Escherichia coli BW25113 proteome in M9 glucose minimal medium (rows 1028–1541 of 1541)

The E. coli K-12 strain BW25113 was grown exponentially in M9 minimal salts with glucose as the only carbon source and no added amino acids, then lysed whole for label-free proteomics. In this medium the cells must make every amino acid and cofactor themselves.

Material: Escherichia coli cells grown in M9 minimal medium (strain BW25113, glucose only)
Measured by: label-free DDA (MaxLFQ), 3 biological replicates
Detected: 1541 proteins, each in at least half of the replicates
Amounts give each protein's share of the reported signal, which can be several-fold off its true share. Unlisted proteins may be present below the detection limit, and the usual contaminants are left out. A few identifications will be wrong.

symbol,description,amount (ppm),seen_in
yfcH,Epimerase family protein YfcH,95,3/3
pqiC,Intermembrane transport lipoprotein PqiC,95,3/3
corC,Magnesium and cobalt efflux protein CorC,94,3/3
elaA,Protein ElaA,94,3/3
narP,Nitrate/nitrite response regulator protein NarP,94,3/3
ygjR,Uncharacterized oxidoreductase YgjR,94,3/3
gabD,Succinate-semialdehyde dehydrogenase [NADP(+)] GabD,93,3/3
nagB,Glucosamine-6-phosphate deaminase,93,3/3
fruB,Multiphosphoryl transfer protein,92,3/3
mdoD,Glucans biosynthesis protein D,92,3/3
rlmM,Ribosomal RNA large subunit methyltransferase M,92,3/3
ribD,Riboflavin biosynthesis protein RibD,92,3/3
modF,ABC transporter ATP-binding protein ModF,91,3/3
glpX,"Fructose-1,6-bisphosphatase 1 class 2",91,3/3
livF,High-affinity branched-chain amino acid transport ATP-binding protein LivF,91,3/3
phoU,Phosphate-specific transport system accessory protein PhoU,91,3/3
yheO,Uncharacterized protein YheO,90,3/3
ndh,Type II NADH:quinone oxidoreductase,90,3/3
sufE,Cysteine desulfuration protein SufE,89,3/3
rlmA,23S rRNA (guanine(745)-N(1))-methyltransferase,89,3/3
mscL,Large-conductance mechanosensitive channel,89,3/3
ybgC,Acyl-CoA thioester hydrolase YbgC,89,3/3
ymdB,O-acetyl-ADP-ribose deacetylase,89,3/3
tatB,Sec-independent protein translocase protein TatB,88,3/3
fic,Probable protein adenylyltransferase Fic,88,3/3
yecF,Uncharacterized protein YecF,88,3/3
G3565_29670,DNA polymerase III subunit delta,88,2/3
srkA,Stress response kinase A,88,3/3
yjjG,Pyrimidine 5'-nucleotidase YjjG,88,3/3
mntR,Transcriptional regulator MntR,88,3/3
yidR,Uncharacterized protein YidR,88,3/3
otsB,Trehalose-6-phosphate phosphatase,87,3/3
uxuB,D-mannonate oxidoreductase,87,3/3
damX,Cell division protein DamX,87,3/3
ybeZ,PhoH-like protein,87,3/3
dnaJ,Chaperone protein DnaJ,87,3/3
yjiA,Zinc chaperone YjiA,86,3/3
bglX,Periplasmic beta-glucosidase,86,3/3
prmB,Ribosomal protein uL3 glutamine methyltransferase,86,3/3
nanM,N-acetylneuraminate epimerase,86,3/3
relB,Antitoxin RelB,86,3/3
coaD,Phosphopantetheine adenylyltransferase,86,3/3
lplA,Lipoate-protein ligase A,86,3/3
pxpB,5-oxoprolinase subunit B,85,3/3
pncA,Nicotinamidase,85,3/3
nlpE,Lipoprotein NlpE,85,3/3
yhjE,Inner membrane metabolite transport protein YhjE,85,3/3
yjbJ,UPF0337 protein YjbJ,84,3/3
exbD,Biopolymer transport protein ExbD,84,3/3
ftsE,Cell division ATP-binding protein FtsE,84,3/3
cysB,HTH-type transcriptional regulator CysB,84,3/3
cutC,PF03932 family protein CutC,84,3/3
truB,tRNA pseudouridine synthase B,83,3/3
pspE,Thiosulfate sulfurtransferase PspE,83,2/3
coaE,Dephospho-CoA kinase,83,3/3
yggT,Uncharacterized protein YggT,83,3/3
coaA,Pantothenate kinase,82,3/3
rbsK,Ribokinase,82,3/3
aroM,Protein AroM,82,3/3
waaF,Lipopolysaccharide heptosyltransferase 2,82,3/3
smrB,Ribosome rescue factor SmrB,81,3/3
apaH,Bis(5'-nucleosyl)-tetraphosphatase [symmetrical],81,3/3
yffB,Protein YffB,81,3/3
kdsD,Arabinose 5-phosphate isomerase KdsD,80,3/3
ynfB,UPF0482 protein YnfB,80,2/3
ybfE,Uncharacterized protein YbfE,80,3/3
aroC,Chorismate synthase,80,3/3
ypfJ,Uncharacterized protein YpfJ,80,3/3
slp,Outer membrane protein Slp,79,3/3
panZ,PanD regulatory factor,78,3/3
surE,5'/3'-nucleotidase SurE,78,3/3
yrfG,GMP/IMP nucleotidase YrfG,78,3/3
fhuA,Ferrichrome outer membrane transporter/phage receptor,78,3/3
anmK,Anhydro-N-acetylmuramic acid kinase,78,3/3
uvrY,Response regulator UvrY,78,3/3
exbB,Biopolymer transport protein ExbB,78,3/3
yieP,Uncharacterized HTH-type transcriptional regulator YieP,77,3/3
yagU,Inner membrane protein YagU,76,3/3
yjdN,Protein YjdN,76,3/3
pcm,Protein-L-isoaspartate O-methyltransferase,76,3/3
blc,Outer membrane lipoprotein Blc,76,3/3
uhpA,Transcriptional regulatory protein UhpA,76,3/3
dsdA,D-serine dehydratase,76,3/3
puuD,Gamma-glutamyl-gamma-aminobutyrate hydrolase PuuD,76,3/3
glmM,Phosphoglucosamine mutase,76,3/3
rdgC,Recombination-associated protein RdgC,75,3/3
proC,Pyrroline-5-carboxylate reductase,75,3/3
rlmJ,Ribosomal RNA large subunit methyltransferase J,75,3/3
tusB,Protein TusB,75,3/3
clpA,ATP-dependent Clp protease ATP-binding subunit ClpA,75,3/3
rpoD,RNA polymerase sigma factor RpoD,75,3/3
polA,DNA polymerase I,75,3/3
yibL,Uncharacterized protein YibL,75,3/3
eutL,Bacterial microcompartment shell protein EutL,75,3/3
sthA,Soluble pyridine nucleotide transhydrogenase,74,3/3
recR,Recombination protein RecR,74,3/3
miaA,tRNA dimethylallyltransferase,74,3/3
nudC,NAD-capped RNA hydrolase NudC,74,3/3
nrdR,Transcriptional repressor NrdR,74,2/3
mukE,Chromosome partition protein MukE,74,3/3
hflC,Modulator of FtsH protease HflC,73,3/3
ydhS,Uncharacterized protein YdhS,73,3/3
lpxA,Acyl-[acyl-carrier-protein]--UDP-N-acetylglucosamine O-acyltransferase,73,3/3
zipA,Cell division protein ZipA,73,3/3
gntK,Thermoresistant gluconokinase,73,3/3
selO,Protein nucleotidyltransferase SelO,73,3/3
yjgM,Uncharacterized N-acetyltransferase YjgM,73,3/3
amn,AMP nucleosidase,72,3/3
maeB,NADP-dependent malic enzyme,72,3/3
rpoE,ECF RNA polymerase sigma-E factor,72,3/3
yqgF_1,Putative holliday junction resolvase,72,3/3
yejL,UPF0352 protein YejL,72,3/3
ychJ,UPF0225 protein YchJ,72,3/3
fiu,Catecholate siderophore receptor Fiu,72,3/3
cpxP,Periplasmic protein CpxP,71,3/3
nuoB,NADH-quinone oxidoreductase subunit B,71,2/3
yhgF,Protein YhgF,71,3/3
dcd,dCTP deaminase,71,3/3
yqjI,Transcriptional regulator YqjI,70,2/3
yhhW,"Quercetin 2,3-dioxygenase",70,3/3
mltC,Membrane-bound lytic murein transglycosylase C,70,3/3
minC,Septum site-determining protein MinC,70,3/3
cusC,Cation efflux system protein CusC,70,3/3
pdhR,Pyruvate dehydrogenase complex repressor,69,3/3
kch,Voltage-gated potassium channel Kch,69,3/3
ftsP,Cell division protein FtsP,69,3/3
dppD,Dipeptide transport ATP-binding protein DppD,69,3/3
sufD,Iron-sulfur cluster assembly protein SufD,68,3/3
rbn,Ribonuclease BN,68,3/3
pepT,Peptidase T,68,3/3
rffH,Glucose-1-phosphate thymidylyltransferase 2,68,3/3
cysE,Serine acetyltransferase,68,3/3
ydiH,Uncharacterized protein YdiH,68,3/3
metR,HTH-type transcriptional regulator MetR,67,3/3
iaaA,Isoaspartyl peptidase,67,3/3
ubiC,Chorismate pyruvate-lyase,67,3/3
wecC,UDP-N-acetyl-D-mannosamine dehydrogenase,67,3/3
murI,Glutamate racemase,67,3/3
gcvP,Glycine dehydrogenase (decarboxylating),66,3/3
uvrB,UvrABC system protein B,66,3/3
mnmE,tRNA modification GTPase MnmE,66,3/3
hiuH,5-hydroxyisourate hydrolase,66,3/3
ybdZ,Enterobactin biosynthesis protein YbdZ,66,2/3
manZ,PTS system mannose-specific EIID component,66,3/3
rne,Ribonuclease E,66,3/3
nuoI,NADH-quinone oxidoreductase subunit I,65,3/3
glgX,Glycogen debranching enzyme,65,3/3
yebE,Inner membrane protein YebE,64,3/3
proP,Proline/betaine transporter,64,3/3
ratA,Ribosome association toxin RatA,64,3/3
adhP,"Alcohol dehydrogenase, propanol-preferring",63,3/3
ampC,Beta-lactamase,63,3/3
ydcS,Bifunctional polyhydroxybutyrate synthase / ABC transporter periplasmic binding protein,63,3/3
ratB,UPF0125 protein RatB,63,2/3
degQ,Periplasmic pH-dependent serine endoprotease DegQ,63,3/3
ruvB,Holliday junction branch migration complex subunit RuvB,63,3/3
yghA,Uncharacterized oxidoreductase YghA,63,3/3
pyrE,Orotate phosphoribosyltransferase,63,3/3
racR,DNA-binding transcriptional repressor RacR,62,3/3
evgA,DNA-binding transcriptional activator EvgA,62,3/3
emtA,Endo-type membrane-bound lytic murein transglycosylase A,62,3/3
slt,Soluble lytic murein transglycosylase,62,3/3
hemB,Delta-aminolevulinic acid dehydratase,62,3/3
btuR,Corrinoid adenosyltransferase,62,3/3
mobA,Molybdenum cofactor guanylyltransferase,62,3/3
potA,Spermidine/putrescine import ATP-binding protein PotA,62,3/3
yaeQ,Uncharacterized protein YaeQ,62,3/3
proB,Glutamate 5-kinase,61,3/3
pxpC,5-oxoprolinase subunit C,61,3/3
basR,Transcriptional regulatory protein BasR,61,3/3
mpaA,Murein peptide amidase A,61,3/3
bhsA,Multiple stress resistance protein BhsA,61,3/3
lptD,LPS-assembly protein LptD,60,3/3
ycjG,L-Ala-D/L-Glu epimerase,60,3/3
yebG,Uncharacterized protein YebG,60,3/3
sdhC,Succinate dehydrogenase cytochrome b556 subunit,60,3/3
zapE,Cell division protein ZapE,60,3/3
glnL,Sensory histidine kinase/phosphatase NtrB,60,3/3
yjfP,Esterase YjfP,60,3/3
rnd,Ribonuclease D,60,2/3
yejG,Uncharacterized protein YejG,60,3/3
tesB,Acyl-CoA thioesterase 2,60,3/3
ybbA,Uncharacterized ABC transporter ATP-binding protein YbbA,60,3/3
yicC,Endoribonuclease YicC,59,3/3
nudG,CTP pyrophosphohydrolase,59,3/3
der,GTPase Der,59,3/3
rsmE,Ribosomal RNA small subunit methyltransferase E,59,3/3
rnt,Ribonuclease T,59,3/3
ycaK,Uncharacterized NAD(P)H oxidoreductase YcaK,59,3/3
ghxP,Guanine/hypoxanthine permease GhxP,59,3/3
ydiJ,D-2-hydroxyglutarate dehydrogenase,59,3/3
lipB,Octanoyltransferase,58,2/3
yehS,Uncharacterized protein YehS,58,3/3
dinJ,Antitoxin DinJ,58,3/3
atpB,ATP synthase subunit a,58,2/3
pstB,Phosphate import ATP-binding protein PstB,58,3/3
rpoS,RNA polymerase sigma factor RpoS,57,3/3
ybeD,UPF0250 protein YbeD,57,3/3
fldB,Flavodoxin 2,57,3/3
rph,Truncated inactive ribonuclease PH,57,3/3
yacL,UPF0231 protein YacL,57,3/3
ibpA,Small heat shock protein IbpA,57,3/3
edd,Phosphogluconate dehydratase,57,3/3
menB,"1,4-dihydroxy-2-naphthoyl-CoA synthase",57,3/3
glnQ,Glutamine transport ATP-binding protein GlnQ,57,3/3
rsmI,Ribosomal RNA small subunit methyltransferase I,57,3/3
hemX,Protein HemX,56,3/3
sufB,Iron-sulfur cluster assembly protein SufB,56,3/3
ptrA,Protease 3,56,3/3
sad,Succinate semialdehyde dehydrogenase [NAD(P)+] Sad,56,3/3
slmA,Nucleoid occlusion factor SlmA,56,3/3
yqaB,Fructose-1-phosphate phosphatase YqaB,56,3/3
rnhB,Ribonuclease HII,56,3/3
hemW,Heme chaperone HemW,55,3/3
secA,Protein translocase subunit SecA,55,3/3
fadA,3-ketoacyl-CoA thiolase FadA,55,3/3
trmL,tRNA (cytidine(34)-2'-O)-methyltransferase,55,3/3
astC,Succinylornithine transaminase,55,3/3
ypfH,Esterase YpfH,55,3/3
nth,Endonuclease III,55,3/3
ypdB,Transcriptional regulatory protein YpdB,54,3/3
nanE,Putative N-acetylmannosamine-6-phosphate 2-epimerase,54,3/3
rssB,Regulator of RpoS,53,3/3
rnhA,Ribonuclease HI,53,3/3
rna,Ribonuclease I,53,2/3
dnaT,Replication restart protein DnaT,53,3/3
rpoN,RNA polymerase sigma-54 factor,53,3/3
ynjB,Protein YnjB,53,3/3
malP,Maltodextrin phosphorylase,53,3/3
alaC,Glutamate-pyruvate aminotransferase AlaC,52,3/3
tam,Trans-aconitate 2-methyltransferase,52,3/3
sbcB,Exodeoxyribonuclease I,51,3/3
pxpA,5-oxoprolinase subunit A,51,3/3
fepA,Ferrienterobactin receptor,51,3/3
mnmG,tRNA uridine 5-carboxymethylaminomethyl modification enzyme MnmG,51,3/3
rob,Right origin-binding protein,51,3/3
dxs,1-deoxy-D-xylulose-5-phosphate synthase,50,3/3
thiB,Thiamine-binding periplasmic protein,50,3/3
yegD,Uncharacterized chaperone protein YegD,50,3/3
ybhK,Putative gluconeogenesis factor,49,3/3
rluF,Dual-specificity RNA pseudouridine synthase RluF,49,3/3
plsB,Glycerol-3-phosphate acyltransferase,49,3/3
dnaB,Replicative DNA helicase DnaB,49,3/3
rluE,Ribosomal large subunit pseudouridine synthase E,49,3/3
ytfB,Cell division protein YtfB,49,2/3
yjgR,Uncharacterized protein YjgR,49,3/3
rsxG,Ion-translocating oxidoreductase complex subunit G,49,3/3
livG,High-affinity branched-chain amino acid transport ATP-binding protein LivG,49,3/3
pmrD,Signal transduction protein PmrD,48,3/3
gntR,HTH-type transcriptional regulator GntR,48,3/3
fumD,Fumarase D,48,3/3
entF,Enterobactin synthase component F,48,3/3
nanY,"2,7-anhydro-N-acetylneuraminate hydratase",48,3/3
ydeJ,Protein YdeJ,48,3/3
mepA,Penicillin-insensitive murein endopeptidase,48,3/3
rclA,Probable pyridine nucleotide-disulfide oxidoreductase RclA,47,3/3
rseA,Anti-sigma-E factor RseA,47,3/3
rsmJ,Ribosomal RNA small subunit methyltransferase J,47,3/3
pssA,CDP-diacylglycerol--serine O-phosphatidyltransferase PssA,47,3/3
glgA,Glycogen synthase,47,3/3
sbcD,Nuclease SbcCD subunit D,47,3/3
fruK,1-phosphofructokinase,47,3/3
yebO,Uncharacterized protein YebO,47,3/3
holB,DNA polymerase III subunit delta',47,3/3
ymgD,Uncharacterized protein YmgD,47,3/3
rapA,RNA polymerase-associated protein RapA,47,3/3
puuA,Gamma-glutamylputrescine synthetase PuuA,47,3/3
lepB,Signal peptidase I,47,3/3
dsbB,Disulfide bond formation protein B,46,3/3
ybdK,Putative glutamate--cysteine ligase 2,46,3/3
galT,Galactose-1-phosphate uridylyltransferase,46,2/3
rapZ,RNase adapter protein RapZ,46,3/3
yoaH,UPF0181 protein YoaH,46,2/3
ilvG,Putative acetolactate synthase isozyme 2 large subunit,46,3/3
rlmL,Ribosomal RNA large subunit methyltransferase K/L,46,3/3
tdh,L-threonine 3-dehydrogenase,46,3/3
cydA,Cytochrome bd-I ubiquinol oxidase subunit 1,45,3/3
epmA,Elongation factor P--(R)-beta-lysine ligase,45,2/3
oppF,Oligopeptide transport ATP-binding protein OppF,45,3/3
hflD,High frequency lysogenization protein HflD,45,3/3
gutQ,Arabinose 5-phosphate isomerase GutQ,45,3/3
mutT,8-oxo-dGTP diphosphatase,45,3/3
nagK,N-acetyl-D-glucosamine kinase,45,3/3
glgC,Glucose-1-phosphate adenylyltransferase,45,3/3
nagA,N-acetylglucosamine-6-phosphate deacetylase,45,3/3
ylaC,Inner membrane protein YlaC,44,3/3
yjjV,Uncharacterized metal-dependent hydrolase YjjV,44,3/3
ydcY,Uncharacterized protein YdcY,44,3/3
nudB,Dihydroneopterin triphosphate diphosphatase,44,3/3
maa,Maltose O-acetyltransferase,44,3/3
glmU,Bifunctional protein GlmU,44,3/3
gluQ,Glutamyl-Q tRNA(Asp) synthetase,44,2/3
mqsA,Antitoxin MqsA,44,3/3
rng,Ribonuclease G,44,3/3
ydcI,Uncharacterized HTH-type transcriptional regulator YdcI,44,3/3
erfK,"Probable L,D-transpeptidase ErfK/SrfK",43,3/3
pabB,Aminodeoxychorismate synthase component 1,43,3/3
relE,mRNA interferase toxin RelE,43,3/3
rsmB,Ribosomal RNA small subunit methyltransferase B,42,3/3
fumC,Fumarate hydratase class II,42,3/3
iadA,Isoaspartyl dipeptidase,41,3/3
glgP,Glycogen phosphorylase,41,3/3
fadL,Long-chain fatty acid transport protein,41,3/3
puuE,4-aminobutyrate aminotransferase PuuE,41,3/3
ubiF,3-demethoxyubiquinol 3-hydroxylase,41,3/3
btuB,Vitamin B12 transporter BtuB,41,3/3
cobT,Nicotinate-nucleotide--dimethylbenzimidazole phosphoribosyltransferase,41,3/3
yliI,Aldose sugar dehydrogenase YliI,41,3/3
birA,Bifunctional ligase/repressor BirA,41,3/3
arsC,Arsenate reductase,40,3/3
yffS,Uncharacterized protein YffS,40,3/3
nanR,HTH-type transcriptional repressor NanR,40,3/3
nfi,Endonuclease V,40,3/3
metI,D-methionine transport system permease protein MetI,40,3/3
ygiM,Uncharacterized protein YgiM,40,2/3
csdA,Cysteine desulfurase CsdA,39,3/3
lpxD,UDP-3-O-(3-hydroxymyristoyl)glucosamine N-acyltransferase,39,3/3
modE,DNA-binding transcriptional dual regulator ModE,39,3/3
bdcR,HTH-type transcriptional repressor BdcR,39,3/3
uup,ATP-binding protein Uup,39,3/3
holC,DNA polymerase III subunit chi,38,2/3
lgt,Phosphatidylglycerol--prolipoprotein diacylglyceryl transferase,38,3/3
murG,UDP-N-acetylglucosamine--N-acetylmuramyl-(pentapeptide) pyrophosphoryl-undecaprenol N-acetylglucosamine transferase,38,2/3
ybdF,Uncharacterized protein YbdF,38,3/3
hdhA,7alpha-hydroxysteroid dehydrogenase,38,3/3
nadK,NAD kinase,37,3/3
yigI,Medium/long-chain acyl-CoA thioesterase YigI,37,3/3
hflX,GTPase HflX,37,3/3
yajD,Putative HNH nuclease YajD,37,2/3
yeiE,Uncharacterized HTH-type transcriptional regulator YeiE,37,3/3
lysU,"Lysine--tRNA ligase, heat inducible",37,3/3
yhaJ,Probable HTH-type transcriptional regulator YhaJ,37,3/3
clpS,ATP-dependent Clp protease adapter protein ClpS,37,2/3
cohE,Prophage repressor CohE,36,3/3
rluB,Ribosomal large subunit pseudouridine synthase B,36,3/3
rimL,Ribosomal-protein-serine acetyltransferase,36,2/3
qseB,Transcriptional regulatory protein QseB,36,3/3
ycbX,Uncharacterized protein YcbX,36,3/3
rihC,Non-specific ribonucleoside hydrolase RihC,36,3/3
chaB,Putative cation transport regulator ChaB,36,3/3
epd,D-erythrose-4-phosphate dehydrogenase,36,3/3
mtlA,PTS system mannitol-specific EIICBA component,36,3/3
cysU,Sulfate transport system permease protein CysT,36,3/3
yjbQ,UPF0047 protein YjbQ,36,3/3
lasT,Uncharacterized tRNA/rRNA methyltransferase LasT,36,3/3
yacC,Uncharacterized protein YacC,36,3/3
yieH,6-phosphogluconate phosphatase,35,3/3
lldD,L-lactate dehydrogenase,35,3/3
pabA,Aminodeoxychorismate synthase component 2,35,2/3
mukB,Chromosome partition protein MukB,35,3/3
rlmD,23S rRNA (uracil(1939)-C(5))-methyltransferase RlmD,35,3/3
ytfQ,Galactofuranose-binding protein YtfQ,35,3/3
rhlB,ATP-dependent RNA helicase RhlB,35,3/3
rihA,Pyrimidine-specific ribonucleoside hydrolase RihA,35,3/3
prkB,Probable phosphoribulokinase,34,2/3
yiiQ,Uncharacterized protein YiiQ,34,3/3
yheS,Probable ATP-binding protein YheS,34,3/3
acrB,Multidrug efflux pump subunit AcrB,34,3/3
yahJ,Uncharacterized protein YahJ,34,2/3
fhuF,Ferric siderophore reductase,33,3/3
trmH,tRNA (guanosine(18)-2'-O)-methyltransferase,33,2/3
dgoR,Galactonate operon transcriptional repressor,33,2/3
ttcA,tRNA-cytidine(32) 2-sulfurtransferase,33,3/3
btuF,Vitamin B12-binding protein,33,3/3
ampD,"1,6-anhydro-N-acetylmuramyl-L-alanine amidase AmpD",33,3/3
cfa,Cyclopropane-fatty-acyl-phospholipid synthase,33,3/3
pepE,Peptidase E,33,3/3
tcyN,L-cystine transport system ATP-binding protein TcyN,32,2/3
insC1/insC2/insC3/…,Transposase InsC for insertion element IS2A,32,3/3
yhiI,Uncharacterized protein YhiI,32,3/3
lpxB,Lipid-A-disaccharide synthase,32,3/3
holD,DNA polymerase III subunit psi,32,3/3
dadX,"Alanine racemase, catabolic",32,3/3
rnr,Ribonuclease R,32,3/3
greB,Transcription elongation factor GreB,31,2/3
sohB,Probable protease SohB,31,3/3
sfsA,Sugar fermentation stimulation protein A,31,3/3
rbsD,D-ribose pyranase,31,2/3
pbpG,D-alanyl-D-alanine endopeptidase,31,2/3
nsrR,HTH-type transcriptional repressor NsrR,31,3/3
nlpI,Lipoprotein NlpI,31,3/3
speC,Constitutive ornithine decarboxylase,31,3/3
mutY,Adenine DNA glycosylase,31,3/3
frdA,Fumarate reductase flavoprotein subunit,31,3/3
thiI,tRNA sulfurtransferase,31,3/3
rnpA,Ribonuclease P protein component,31,3/3
epmB,"L-lysine 2,3-aminomutase",30,3/3
exoX,Exodeoxyribonuclease 10,30,3/3
glpK,Glycerol kinase,30,3/3
fabY,Probable acyltransferase FabY,30,3/3
glgB,"1,4-alpha-glucan branching enzyme GlgB",30,3/3
rspB,Starvation-sensing protein RspB,29,3/3
mlaF,Intermembrane phospholipid transport system ATP-binding protein MlaF,29,3/3
gatD,Galactitol 1-phosphate 5-dehydrogenase,29,2/3
idi,Isopentenyl-diphosphate Delta-isomerase,29,3/3
caiF,Transcriptional activatory protein CaiF,29,3/3
ycjY,Uncharacterized protein YcjY,29,3/3
cca,Multifunctional CCA protein,29,3/3
menF,Isochorismate synthase MenF,29,3/3
kduD,2-dehydro-3-deoxy-D-gluconate 5-dehydrogenase,28,3/3
efeB,Deferrochelatase,28,3/3
frmB,S-formylglutathione hydrolase FrmB,28,2/3
yiaD,Probable lipoprotein YiaD,28,3/3
yedE,Probable transporter YedE,28,3/3
csqR,HTH-type transcriptional repressor CsqR,28,2/3
nagC,DNA-binding transcriptional dual regulator NagC,28,3/3
yfiC,tRNA1(Val) (adenine(37)-N6)-methyltransferase,28,2/3
sbmC,DNA gyrase inhibitor,27,2/3
phnP,"Phosphoribosyl 1,2-cyclic phosphate phosphodiesterase",27,3/3
tolQ,Tol-Pal system protein TolQ,27,2/3
rcsD,Phosphotransferase RcsD,27,3/3
coaBC,Coenzyme A biosynthesis bifunctional protein CoaBC,27,3/3
glxK,Glycerate 3-kinase,27,2/3
yigA,Uncharacterized protein YigA,26,2/3
ypeB,Uncharacterized protein YpeB,26,3/3
rpsT,Small ribosomal subunit protein bS20,26,3/3
ade,Adenine deaminase,26,3/3
gppA,"Guanosine-5'-triphosphate,3'-diphosphate pyrophosphatase",26,3/3
hemD,Uroporphyrinogen-III synthase,26,3/3
flu,Antigen 43,26,3/3
gntT,High-affinity gluconate transporter,25,2/3
nanA,N-acetylneuraminate lyase,25,3/3
selB,Selenocysteine-specific elongation factor,25,3/3
yfcG,Disulfide-bond oxidoreductase YfcG,25,2/3
yfaY,NMN amidohydrolase-like protein YfaY,25,3/3
lpxM,Lipid A biosynthesis myristoyltransferase,25,2/3
yjhU,Uncharacterized transcriptional regulator YjhU,25,2/3
phoB,Phosphate regulon transcriptional regulatory protein PhoB,24,2/3
tusC,Protein TusC,24,2/3
yaiI,UPF0178 protein YaiI,24,2/3
murQ,N-acetylmuramic acid 6-phosphate etherase,24,2/3
prmC,Release factor glutamine methyltransferase,24,2/3
mazF,Endoribonuclease toxin MazF,24,3/3
xynR,HTH-type transcriptional regulator XynR,24,3/3
marR,Multiple antibiotic resistance protein MarR,24,3/3
hprR,Transcriptional regulatory protein HprR,24,3/3
ydgJ,Uncharacterized oxidoreductase YdgJ,23,2/3
appA,Phytase AppA,23,2/3
malQ,4-alpha-glucanotransferase,23,3/3
msrP,Protein-methionine-sulfoxide reductase catalytic subunit MsrP,23,2/3
amiB,N-acetylmuramoyl-L-alanine amidase AmiB,23,3/3
dapF,Diaminopimelate epimerase,23,2/3
dnaC,Replicative helicase loader DnaC,22,3/3
nudL,Uncharacterized Nudix hydrolase NudL,22,2/3
srmB,ATP-dependent RNA helicase SrmB,22,3/3
ubiH,2-octaprenyl-6-methoxyphenol hydroxylase,22,3/3
tyrR,HTH-type transcriptional regulatory protein TyrR,22,3/3
creB,Transcriptional regulatory protein CreB,22,3/3
nanQ,N-acetylneuraminate anomerase NanQ,22,2/3
pldA,Phospholipase A1,22,2/3
alsB,D-allose-binding periplasmic protein,22,2/3
ddpA,"Probable D,D-dipeptide-binding periplasmic protein DdpA",21,3/3
malY,Protein MalY,21,3/3
aphA,Class B acid phosphatase,21,3/3
dgcP,Diguanylate cyclase DgcP,20,3/3
asnC,Regulatory protein AsnC,20,3/3
amiD,N-acetylmuramoyl-L-alanine amidase AmiD,20,3/3
fadH,"2,4-dienoyl-CoA reductase [(2E)-enoyl-CoA-producing]",20,3/3
ubiJ,Ubiquinone biosynthesis accessory factor UbiJ,20,2/3
nadD,Nicotinate-nucleotide adenylyltransferase,20,3/3
ydbK,Probable pyruvate-flavodoxin oxidoreductase,20,3/3
mliC,Membrane-bound lysozyme inhibitor of C-type lysozyme,19,2/3
pabC,Aminodeoxychorismate lyase,19,2/3
yjgH,RutC family protein YjgH,19,2/3
ycjX,Ras-like GTPase YcjX,19,2/3
hslR,Heat shock protein 15,19,2/3
ridA,2-iminobutanoate/2-iminopropanoate deaminase,19,3/3
mazG,Nucleoside triphosphate pyrophosphohydrolase,19,3/3
fes,Iron(III) enterobactin esterase,18,3/3
smrA,Probable DNA endonuclease SmrA,18,2/3
ogt,Methylated-DNA--protein-cysteine methyltransferase,18,2/3
ECP_4445,30S ribosomal protein S6,18,3/3
pcnB,Poly(A) polymerase I,18,2/3
yfiB,Putative lipoprotein YfiB,18,3/3
acpH,Acyl carrier protein phosphodiesterase,18,2/3
amiC,N-acetylmuramoyl-L-alanine amidase AmiC,17,3/3
parE,DNA topoisomerase 4 subunit B,17,2/3
mtlR,Mannitol operon repressor,17,2/3
yeaC,Uncharacterized protein YeaC,17,2/3
treF,Cytoplasmic trehalase,17,2/3
fadE,Acyl-coenzyme A dehydrogenase,17,3/3
rluC,Ribosomal large subunit pseudouridine synthase C,17,2/3
lsrB,Autoinducer 2-binding protein LsrB,17,2/3
ycfS,"Probable L,D-transpeptidase YcfS",16,2/3
mdoB,Phosphoglycerol transferase I,16,3/3
yiaJ,DNA-binding transcriptional repressor YiaJ,15,2/3
hemH,Ferrochelatase,15,2/3
dnaA,Chromosomal replication initiator protein DnaA,15,2/3
glnG,DNA-binding transcriptional regulator NtrC,15,2/3
dppB,Dipeptide transport system permease protein DppB,15,2/3
ucpA,Oxidoreductase UcpA,15,2/3
nei,Endonuclease 8,15,2/3
tus,DNA replication terminus site-binding protein,15,2/3
fruA,PTS system fructose-specific EIIB'BC component,14,2/3
parC,DNA topoisomerase 4 subunit A,14,2/3
ptsP,Phosphoenolpyruvate-dependent phosphotransferase system,14,2/3
fhuE,Hydroxamate siderophore receptor FhuE,14,2/3
gltL,Glutamate/aspartate import ATP-binding protein GltL,14,2/3
mgtA,"Magnesium-transporting ATPase, P-type 1",13,2/3
nadR,Trifunctional NAD biosynthesis/regulator protein NadR,13,2/3
yejA,Uncharacterized protein YejA,13,2/3
lpxT,Lipid A 1-diphosphate synthase,13,3/3
yhjD,Inner membrane protein YhjD,12,3/3
mutM,Formamidopyrimidine-DNA glycosylase,12,2/3
gadA/gadB,Glutamate decarboxylase alpha,11,2/3
higA,Antitoxin HigA,11,2/3
fecR,Ferric citrate uptake sigma factor regulator FecR,11,2/3
thiD,Hydroxymethylpyrimidine/phosphomethylpyrimidine kinase,10,2/3
mrcB,Penicillin-binding protein 1B,9.8,2/3
hrpA,ATP-dependent RNA helicase HrpA,8,2/3
hsdS,Type I restriction enzyme EcoKI specificity subunit,7.7,2/3
fimC,Chaperone protein FimC,7,2/3
dadA,D-amino acid dehydrogenase,3.3,2/3
putA,Bifunctional protein PutA,1.6,2/3